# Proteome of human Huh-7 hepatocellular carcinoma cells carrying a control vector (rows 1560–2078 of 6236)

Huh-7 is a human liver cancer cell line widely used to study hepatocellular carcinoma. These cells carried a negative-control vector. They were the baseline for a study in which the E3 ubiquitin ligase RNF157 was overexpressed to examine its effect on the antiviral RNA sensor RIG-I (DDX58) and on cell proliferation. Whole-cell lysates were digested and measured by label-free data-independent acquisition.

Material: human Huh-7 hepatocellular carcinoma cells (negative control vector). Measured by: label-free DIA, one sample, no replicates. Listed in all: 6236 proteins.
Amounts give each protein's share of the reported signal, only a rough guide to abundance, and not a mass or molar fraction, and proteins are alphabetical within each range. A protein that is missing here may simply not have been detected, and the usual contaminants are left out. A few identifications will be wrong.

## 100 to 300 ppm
ABCF3
ABI1
ACACA
ACBD5
ACTR1B
AGMAT
AGPAT5
AK3
ANKFY1
ANKZF1
AP1M1
AP2A2
ARF5
ARFIP1
ARHGEF1
ARHGEF2
ARL3
ARL6IP4
ARMC8
ARPC1A
ATP6V1G1
BABAM1
BCCIP
CARHSP1
CARM1
CARS2
CAV1
CAVIN3
CCDC6
CDC73
CDK11B
CFAP20
CFDP1
CHCHD2
CHTOP
CISD1
CKAP5
CKS1B
CKS2
CLIP1
CLPTM1
CNN2
COPS2
COPS7A
CSNK1A1
CSNK2A2
CTR9
CYFIP1
DCTN1
DCUN1D1
DDX24
DDX56
DHX30
DHX8
DNAAF5
DYNLL1
ECHDC1
ECHS1
EHD1
EIF2AK2
EIF2B1
ELAC2
EMC4
EML2
EPB41L1
EPHA2
ETHE1
EXOSC8
FAHD1
FAHD2A
FAM162A
FBXO2
FKBP2
GABARAPL2
GAPVD1
GBA1
GCLC
GFUS
GGH
GLO1
GNAI3
GNS
GOLPH3
GSN
GTF3C4
GTF3C5
HCFC1
HDGFL2
HGS
HPDL
IFI16
IMP3
INPPL1
ITGA6
IVD
KDM1A
KIF11
KLC4
KPNA2
KPNA3
KRR1
L1CAM
LIMS2
LNPEP
MAGT1
MAP1S
MAP2K1
MCMBP
ME2
MEPCE
METAP1
METTL13
MRPL12
MRPL21
MRPL53
MRPS18B
MRPS2
MRPS7
MSTO1
MT-CO2
MTCH2
MTX1
MYDGF
MYH10
MYH14
NAA35
NAP1L1
NCBP1
NCEH1
NCLN
NCOA5
NDUFA10
NDUFA12
NDUFA13
NDUFA7
NDUFA9
NDUFAF3
NDUFAF4
NDUFB3
NHLRC2
NHP2
NIFK
NOL9
NOSIP
NRDC
NTPCR
NUFIP2
NUP133
NUP153
NUP188
NUP88
OGA
OSGEP
PACSIN2
PAF1
PALLD
PAWR
PAXX
PBK
PDS5A
PDXDC1
PEPD
PFDN1
PITHD1
PMVK
PNPLA6
POLR2B
POLR2H
PPP2CB
PPP2R5C
PPP3CB
PPP6R3
PREP
PRKACA
PRKAR1A
PRKAR2A
PRKCI
PRPF38A
PRPF4
PSMF1
PSMG2
PTMA
PTP4A1
PTRHD1
PWP1
PWP2
RAD50
RAP2C
RBM17
RDH11
RNMT
ROCK2
RPAP3
RPL14
RRAGC
RRP15
SDCBP
SDHD
SFSWAP
SGTA
SHTN1
SLC25A11
SLC30A1
SLC7A1
SLK
SNX1
SNX5
SOAT1
SON
SPTLC1
SRP54
STAG2
STUB1
STX7
THYN1
TK1
TMED2
TMED7
TMOD3
TRIP10
TXLNG
TXNRD2
UBE2E3
UCHL5
UFD1
UTP4
VPS28
WBP2
WDR12
ZC3H11A
ZC3H15
ZMPSTE24
ZNF326
ZNRD2

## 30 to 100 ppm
ABHD10
ACP2
ADPGK
ADSL
AKT1S1
ALCAM
ALDH6A1
ANAPC7
ANKHD1
AP3S1
AQR
ARFGAP1
ARIH1
ARMC6
ATP2B4
ATP2C1
ATP5ME
ATP6V1A
ATP6V1H
ATXN10
ATXN2
BRD4
BYSL
C1orf122
C8orf33
CBS
CCDC22
CCNT1
CD2BP2
CDA
CDV3
CERS2
CHLSN
CHMP4A
CLCC1
CLPX
COASY
COPZ1
COTL1
COX7C
CPT2
CREB1
CRYZ
CSPG4
CSTF1
CSTF2T
CTBP2
CTSB
CUL2
CUTC
CYB5R1
DBR1
DCPS
DDAH1
DDX47
DHX16
DHX29
DNAJC3
DNMT1
DNPEP
DOCK7
DPM1
DPM3
DPP3
DRAP1
DRG1
EIF2B2
EIF2B4
EIF3M
ELP1
EMC6
EMC7
EMG1
EPS15L1
ERC1
ERGIC3
ERI1
EXOSC1
EXOSC10
EXOSC7
FDXR
FKBP8
FKBP9
FLII
FOXK1
FTO
GET4
GFPT2
GOLGA4
GOLIM4
GPS1
GPX4
GSK3B
GSR
GSTM1
GYG1
HAGH
HAX1
HSPBP1
HTRA2
IDH3B
ILK
ILKAP
IMPA2
IMPDH1
IRF2BP2
IST1
ITGAV
IVNS1ABP
JTB
KGD4
KIFBP
LARS2
LETM1
LIMCH1
LRBA
LRP1
LRRFIP1
LSM2
LZIC
M6PR
MAPK9
MCCC2
MKI67
MOV10
MRPL11
MRPL22
MRPL37
MRPL38
MRPL45
MRPL49
MRPL9
MRPS23
MRPS34
MRPS5
MTA3
MTHFS
MTOR
MUC13
MYO9B
NAGK
NAPG
NCBP2
NDRG3
NDUFA8
NDUFB10
NDUFB9
NIBAN1
NLN
NMI
NOP10
NOP14
NPC1
NPEPL1
NPTN
NUP35
OCIAD1
OPA1
ORC2
P4HA2
PABPN1
PARN
PDCD5
PDCL3
PDIA5
PELO
PEX19
PGM3
PIH1D1
PITPNA
PKP2
PKP3
PLBD2
PLPBP
PLPP2
PLRG1
PNISR
PNO1
POLA1
POLR1C
POLR2E
PPAT
PPME1
PPP1R2
PPP1R7
PPP1R8
PREPL
PRIM2
PRKCA
PRRC2A
PSMB8
PSMG1
PSPC1
PTCD3
PUS7
QNG1
RAB8A
RAB9A
RAD23A
RALB
RANBP3
RBFOX2
RBM12B
RBMS1
RER1
RFC3
RFC5
RNASEH2A
RNF114
RO60
RPRD1A
RPRD1B
RRAGB
RRP1B
RTRAF
SDHB
SEC63
SETD7
SGPL1
SHCBP1
SLC25A4
SLC67A1
SLC7A5
SMARCA1
SMARCB1
SMC5
SMNDC1
SNTB2
SPAG7
SPAG9
SPIN1
SRC
SRP14
SRRM1
SRXN1
SSR3
SSU72
STK24
STX10
STXBP2
STXBP3
SULT1A3/SULT1A4
TAP2
TARDBP
TBCD
THOC3
TIMM13
TIMM8A
TIMM9
TLE3
TMEM106B
TMUB1
TNPO3
TNS3
TOMM22
TP53BP1
TPX2
TRA2B
TRAM1
TRIM47
TTC38
TUBG1
TXLNA
UBA3
UBA6
UBAP2L
UBL4A
UBLCP1
UBTF
UBXN4
USP39
UTP15
VRK1
WDR33
WDR36
WDR43
WDR75
XAB2
XRN1
YAP1
YME1L1
ZCCHC8
ZFPL1
ZNF622
ZNF66